## dbp10 – ATP-dependent RNA helicase dbp10 in Schizosaccharomyces pombe

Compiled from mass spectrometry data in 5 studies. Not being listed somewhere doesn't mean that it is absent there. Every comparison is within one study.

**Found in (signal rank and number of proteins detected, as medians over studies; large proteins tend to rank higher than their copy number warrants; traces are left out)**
cultured cells: no. 1300 of 3000 (2 studies, 1100 to 1400)

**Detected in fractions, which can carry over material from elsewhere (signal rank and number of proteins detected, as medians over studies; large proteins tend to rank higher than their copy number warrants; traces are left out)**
cultured cells, culture medium: no. 610 of 2800 (1 study)

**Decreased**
thiamine (3 h, slp1 repression) vs no thiamine (3 h), in fission yeast p41-nmt1:slp1 cells grown in EMM: 1.6-fold (n=4)
phosphate-free medium for 8 h vs before starvation, in Schizosaccharomyces pombe whole-cell lysates: 1.7-fold
phosphate-free medium for 12 h vs before starvation, in Schizosaccharomyces pombe whole-cell lysates: 2-fold
phosphate-free medium for 24 h vs before starvation, in Schizosaccharomyces pombe whole-cell lysates: 2.1-fold
phosphate starvation for 12 h vs phosphate-replete medium, in culture medium of Schizosaccharomyces pombe cells grown in defined synthetic medium for 12 h: 1.8-fold (n=3)

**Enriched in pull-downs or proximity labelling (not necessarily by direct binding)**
Hap2-GFP pull-down vs untagged control, in anti-GFP pull-downs from fission yeast cells: quantified only in Hap2-GFP bait (n=3)